Title: Danio rerio Peptidyl-prolyl cis-trans isomerase NIMA-interacting 4 (pin4)

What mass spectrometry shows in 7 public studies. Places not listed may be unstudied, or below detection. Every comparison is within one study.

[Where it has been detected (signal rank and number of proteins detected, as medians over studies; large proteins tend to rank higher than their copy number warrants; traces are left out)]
retina: #440 of 1300 (1 study)
embryo: #1800 of 5700 (2 studies, 1300 to 2300)
PAC2 cells: #2100 of 6400 (1 study)
liver: #2700 of 5200 (1 study)
larval trunk: #3200 of 5700 (1 study)
larva: #3400 of 6000 (1 study)

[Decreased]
day 18 (early stationary phase) vs day 7 (mid-exponential phase) — zebrafish PAC2 embryonic cell line cultured cells — 1.8-fold (n=3)